Title: Mus musculus C-C motif chemokine 28 (Ccl28)

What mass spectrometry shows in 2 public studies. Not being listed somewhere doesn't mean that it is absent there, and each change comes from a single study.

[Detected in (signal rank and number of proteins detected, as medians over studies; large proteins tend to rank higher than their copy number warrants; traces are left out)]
sublingual gland	no. 2500 of 3900 (1 study)

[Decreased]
DSS colitis day 10 vs healthy, in decellularized extracellular matrix of colon from mice: 6.8-fold (n=5)
DSS colitis day 38 vs healthy, in decellularized extracellular matrix of colon from mice: 12-fold (n=5)
DSS colitis day 80 vs healthy, in decellularized extracellular matrix of colon from mice: 12-fold (n=5)